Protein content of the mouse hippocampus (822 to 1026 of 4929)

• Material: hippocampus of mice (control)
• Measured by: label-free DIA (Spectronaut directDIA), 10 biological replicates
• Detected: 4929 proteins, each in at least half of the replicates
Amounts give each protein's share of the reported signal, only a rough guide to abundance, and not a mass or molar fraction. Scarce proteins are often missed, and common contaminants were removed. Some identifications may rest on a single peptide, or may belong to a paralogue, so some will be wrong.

• Dmtn Dematin: 0.029%
• Coro1b Coronin-1B: 0.029%
• Cap2 Adenylyl cyclase-associated protein 2: 0.029%
• Pin1 Peptidyl-prolyl cis-trans isomerase NIMA-interacting 1: 0.029%
• Gnaz Guanine nucleotide-binding protein G(z) subunit alpha: 0.029%
• Slc6a11 Sodium- and chloride-dependent GABA transporter 3: 0.029%
• Plcb1 1-phosphatidylinositol 4,5-bisphosphate phosphodiesterase beta-1: 0.029%
• Acaa2 3-ketoacyl-CoA thiolase, mitochondrial: 0.029%
• Pdap1 28 kDa heat- and acid-stable phosphoprotein: 0.029%
• Naxd ATP-dependent (S)-NAD(P)H-hydrate dehydratase: 0.029%
• Purb Transcriptional regulator protein Pur-beta: 0.029%
• Kti12 Protein KTI12 homolog: 0.029%
• Psmc3 26S proteasome regulatory subunit 6A: 0.029%
• Tom1l2 TOM1-like protein 2: 0.029%
• Hebp1 Heme-binding protein 1: 0.029%
• Gdap1 Ganglioside-induced differentiation-associated protein 1: 0.029%
• Aldh6a1 Methylmalonate-semialdehyde/malonate-semialdehyde dehydrogenase [acylating], mitochondrial: 0.029%
• Arf3 ADP-ribosylation factor 3: 0.029%
• Actr1b Beta-centractin: 0.029%
• Ube2k Ubiquitin-conjugating enzyme E2 K: 0.029%
• Aldh5a1 Succinate-semialdehyde dehydrogenase, mitochondrial: 0.029%
• Ncan Neurocan core protein: 0.029%
• Septin11 Septin-11: 0.029%
• Surf4 Surfeit locus protein 4: 0.029%
• Git1 ARF GTPase-activating protein GIT1: 0.028%
• Ppm1e Protein phosphatase 1E: 0.028%
• Pabpn1 Polyadenylate-binding protein 2: 0.028%
• Pip4k2a Phosphatidylinositol 5-phosphate 4-kinase type-2 alpha: 0.028%
• Mapre1 Microtubule-associated protein RP/EB family member 1: 0.028%
• Nsfl1c NSFL1 cofactor p47: 0.028%
• Slc1a2 Excitatory amino acid transporter 2: 0.028%
• Vps29 Vacuolar protein sorting-associated protein 29: 0.028%
• Reep2 Receptor expression-enhancing protein 2: 0.028%
• Hspa4l Heat shock 70 kDa protein 4L: 0.028%
• Slc6a1 Sodium- and chloride-dependent GABA transporter 1: 0.028%
• Opa3 Optic atrophy 3 protein homolog: 0.028%
• Grin1 Glutamate receptor ionotropic, NMDA 1: 0.028%
• Rpl4 Large ribosomal subunit protein uL4: 0.028%
• Decr1 2,4-dienoyl-CoA reductase [(3E)-enoyl-CoA-producing], mitochondrial: 0.028%
• Tprg1l Tumor protein p63-regulated gene 1-like protein: 0.028%
• Rtn3 Reticulon-3: 0.028%
• Aldh1l1 Cytosolic 10-formyltetrahydrofolate dehydrogenase: 0.028%
• Hapln1 Hyaluronan and proteoglycan link protein 1: 0.028%
• Snap47 Synaptosomal-associated protein 47: 0.028%
• Ppp2r5e Serine/threonine-protein phosphatase 2A 56 kDa regulatory subunit epsilon isoform: 0.028%
• Psmc6 26S proteasome regulatory subunit 10B: 0.028%
• Gnai2 Guanine nucleotide-binding protein G(i) subunit alpha-2: 0.028%
• Lap3 Cytosol aminopeptidase: 0.028%
• Ag2 Uncharacterized protein C11orf96 homolog: 0.028%
• Ociad2 OCIA domain-containing protein 2: 0.028%
• Gsto1 Glutathione S-transferase omega-1: 0.028%
• Grhpr Glyoxylate reductase/hydroxypyruvate reductase: 0.028%
• Prkcsh Glucosidase 2 subunit beta: 0.028%
• Ctsd Cathepsin D: 0.028%
• Cstb Cystatin-B: 0.028%
• Ubfd1 Ubiquitin domain-containing protein UBFD1: 0.028%
• Ehd1 EH domain-containing protein 1: 0.028%
• Jpt1 Jupiter microtubule associated homolog 1: 0.028%
• Cisd1 CDGSH iron-sulfur domain-containing protein 1: 0.028%
• Sgta Small glutamine-rich tetratricopeptide repeat-containing protein alpha: 0.027%
• Ass1 Argininosuccinate synthase: 0.027%
• Cntnap1 Contactin-associated protein 1: 0.027%
• Ca4 Carbonic anhydrase 4: 0.027%
• Ap3b2 AP-3 complex subunit beta-2: 0.027%
• Lrrc57 Leucine-rich repeat-containing protein 57: 0.027%
• Tceal3 Transcription elongation factor A protein-like 3: 0.027%
• Prkca Protein kinase C alpha type: 0.027%
• Hepacam Hepatic and glial cell adhesion molecule: 0.027%
• Nutf2 Nuclear transport factor 2: 0.027%
• Ptpa Serine/threonine-protein phosphatase 2A activator: 0.027%
• Ermn Ermin: 0.027%
• Gls Glutaminase kidney isoform, mitochondrial: 0.027%
• Tfam Transcription factor A, mitochondrial: 0.027%
• Itpka Inositol-trisphosphate 3-kinase A: 0.027%
• Cyb5a Cytochrome b5: 0.027%
• Hnrnpul2 Heterogeneous nuclear ribonucleoprotein U-like protein 2: 0.027%
• Fam210a Protein FAM210A: 0.027%
• Hmga1 High mobility group protein HMG-I/HMG-Y: 0.027%
• Wdr7 WD repeat-containing protein 7: 0.027%
• Tusc2 Tumor suppressor candidate 2: 0.027%
• Prkar2a cAMP-dependent protein kinase type II-alpha regulatory subunit: 0.027%
• Gphn Gephyrin: 0.027%
• C1qbp Complement component 1 Q subcomponent-binding protein, mitochondrial: 0.027%
• Fus RNA-binding protein FUS: 0.027%
• Eef1g Elongation factor 1-gamma: 0.027%
• Snrpa U1 small nuclear ribonucleoprotein A: 0.027%
• Septin9 Septin-9: 0.027%
• Map6d1 MAP6 domain-containing protein 1: 0.027%
• Stam Signal transducing adapter molecule 1: 0.027%
• Prkar2b cAMP-dependent protein kinase type II-beta regulatory subunit: 0.027%
• Echs1 Enoyl-CoA hydratase, mitochondrial: 0.026%
• Apoa1 Apolipoprotein A-I: 0.026%
• Ppp1r9b Neurabin-2: 0.026%
• Actn1 Alpha-actinin-1: 0.026%
• Mpp2 MAGUK p55 subfamily member 2: 0.026%
• Hbb-b1 Hemoglobin subunit beta-1: 0.026%
• Txn2 Thioredoxin, mitochondrial: 0.026%
• Pak1 Serine/threonine-protein kinase PAK 1: 0.026%
• Dync1i1 Cytoplasmic dynein 1 intermediate chain 1: 0.026%
• Atp2a2 Sarcoplasmic/endoplasmic reticulum calcium ATPase 2: 0.026%
• Khsrp Far upstream element-binding protein 2: 0.026%
• Adk Adenosine kinase: 0.026%
• Arpc2 Actin-related protein 2/3 complex subunit 2: 0.026%
• Plpp3 Phospholipid phosphatase 3: 0.026%
• Epdr1 Mammalian ependymin-related protein 1: 0.026%
• Slc30a3 Probable proton-coupled zinc antiporter SLC30A3: 0.026%
• Rnf11 RING finger protein 11: 0.026%
• Btf3l4 Transcription factor BTF3 homolog 4: 0.026%
• Rpl8 Large ribosomal subunit protein uL2: 0.026%
• Nras GTPase NRas: 0.026%
• Kgd4 Alpha-ketoglutarate dehydrogenase component 4: 0.026%
• Cct3 T-complex protein 1 subunit gamma: 0.026%
• Rnps1 RNA-binding protein with serine-rich domain 1: 0.026%
• Hycc2 Hyccin 2: 0.026%
• Sh3bgrl3 SH3 domain-binding glutamic acid-rich-like protein 3: 0.026%
• Ctnnb1 Catenin beta-1: 0.026%
• Tango2 Transport and Golgi organization 2 homolog: 0.026%
• Chchd2 Coiled-coil-helix-coiled-coil-helix domain-containing protein 2: 0.026%
• Fbxl16 F-box/LRR-repeat protein 16: 0.026%
• Pfkp ATP-dependent 6-phosphofructokinase, platelet type: 0.026%
• Ddx5 Probable ATP-dependent RNA helicase DDX5: 0.026%
• Ahcy Adenosylhomocysteinase: 0.026%
• Cdipt CDP-diacylglycerol--inositol 3-phosphatidyltransferase: 0.026%
• Pafah1b2 Platelet-activating factor acetylhydrolase IB subunit alpha2: 0.026%
• Hexb Beta-hexosaminidase subunit beta: 0.026%
• Mras Ras-related protein M-Ras: 0.025%
• Agk Acylglycerol kinase, mitochondrial: 0.025%
• Hsph1 Heat shock protein 105 kDa: 0.025%
• Rpl7a Large ribosomal subunit protein eL8: 0.025%
• Snrpd2 Small nuclear ribonucleoprotein Sm D2: 0.025%
• Slc6a17 Sodium-dependent neutral amino acid transporter SLC6A17: 0.025%
• Lypla2 Acyl-protein thioesterase 2: 0.025%
• Uqcc2 Ubiquinol-cytochrome c reductase complex assembly factor 2: 0.025%
• Blvra Biliverdin reductase A: 0.025%
• Kiaa0513 Uncharacterized protein KIAA0513: 0.025%
• Snrpb/Snrpn Small nuclear ribonucleoprotein-associated protein B: 0.025%
• Arsb Arylsulfatase B: 0.025%
• Psma5 Proteasome subunit alpha type-5: 0.025%
• Pcca Propionyl-CoA carboxylase alpha chain, mitochondrial: 0.025%
• Gstp1 Glutathione S-transferase P 1: 0.025%
• Mcrip2 MAPK regulated corepressor interacting protein 2: 0.025%
• Rab3c Ras-related protein Rab-3C: 0.025%
• Pfkl ATP-dependent 6-phosphofructokinase, liver type: 0.025%
• Eif5 Eukaryotic translation initiation factor 5: 0.025%
• Crym Ketimine reductase mu-crystallin: 0.025%
• Fasn Fatty acid synthase: 0.025%
• Psap Prosaposin: 0.025%
• Rogdi Protein rogdi homolog: 0.025%
• Rab8b Ras-related protein Rab-8B: 0.025%
• Hspa1a Heat shock 70 kDa protein 1A: 0.025%
• Ufm1 Ubiquitin-fold modifier 1: 0.025%
• Lta4h Leukotriene A-4 hydrolase: 0.025%
• Cacng8 Voltage-dependent calcium channel gamma-8 subunit: 0.025%
• Denr Density-regulated protein: 0.025%
• Hars1 Histidine--tRNA ligase, cytoplasmic: 0.025%
• Ehd3 EH domain-containing protein 3: 0.025%
• Ank2 Ankyrin-2: 0.025%
• Tm9sf2 Transmembrane 9 superfamily member 2: 0.025%
• Rab1b Ras-related protein Rab-1B: 0.025%
• Pccb Propionyl-CoA carboxylase beta chain, mitochondrial: 0.025%
• Eif3j1 Eukaryotic translation initiation factor 3 subunit J-A: 0.025%
• Slc25a5 ADP/ATP translocase 2: 0.025%
• Arl8a ADP-ribosylation factor-like protein 8A: 0.025%
• Ctsb Cathepsin B: 0.025%
• Bsn Protein bassoon: 0.025%
• Mien1 Migration and invasion enhancer 1: 0.025%
• Hnrnpl Heterogeneous nuclear ribonucleoprotein L: 0.025%
• Gnb5 Guanine nucleotide-binding protein subunit beta-5: 0.025%
• Wasl Actin nucleation-promoting factor WASL: 0.024%
• Rnf141 RING finger protein 141: 0.024%
• Ddx39b Spliceosome RNA helicase Ddx39b: 0.024%
• Rap2a Ras-related protein Rap-2a: 0.024%
• Sar1a Small COPII coat GTPase SAR1A: 0.024%
• Fkbp3 Peptidyl-prolyl cis-trans isomerase FKBP3: 0.024%
• Atp1b3 Sodium/potassium-transporting ATPase subunit beta-3: 0.024%
• Gpm6b Neuronal membrane glycoprotein M6-b: 0.024%
• Myh10 Myosin-10: 0.024%
• Ubqln2 Ubiquilin-2: 0.024%
• Nt5dc3 5'-nucleotidase domain-containing protein 3: 0.024%
• Jam3 Junctional adhesion molecule C: 0.024%
• Rragd Ras-related GTP-binding protein D: 0.024%
• Mib2 E3 ubiquitin-protein ligase MIB2: 0.024%
• Kpnb1 Importin subunit beta-1: 0.024%
• Vta1 Vacuolar protein sorting-associated protein VTA1 homolog: 0.024%
• Ccsap Centriole, cilia and spindle-associated protein: 0.024%
• Prr7 Proline-rich protein 7: 0.024%
• Gsn Gelsolin: 0.024%
• Agap2 Arf-GAP with GTPase, ANK repeat and PH domain-containing protein 2: 0.024%
• Copz1 Coatomer subunit zeta-1: 0.024%
• Lin7a Protein lin-7 homolog A: 0.024%
• Uchl3 Ubiquitin carboxyl-terminal hydrolase isozyme L3: 0.024%
• Cenpv Centromere protein V: 0.024%
• Crkl Crk-like protein: 0.024%
• Myef2 Myelin expression factor 2: 0.024%
• Aspa Aspartoacylase: 0.024%
• Epb41l2 Band 4.1-like protein 2: 0.024%
• Rasal1 RasGAP-activating-like protein 1: 0.024%
• Pdcd6 Programmed cell death protein 6: 0.024%
• Cend1 Cell cycle exit and neuronal differentiation protein 1: 0.024%
• Zc2hc1a Zinc finger C2HC domain-containing protein 1A: 0.024%
• Sdcbp Syntenin-1: 0.024%
• Stx12 Syntaxin-12: 0.024%
• Grm2 Metabotropic glutamate receptor 2: 0.024%
• Ethe1 Persulfide dioxygenase ETHE1, mitochondrial: 0.024%
• Cmtm5 CKLF-like MARVEL transmembrane domain-containing protein 5: 0.024%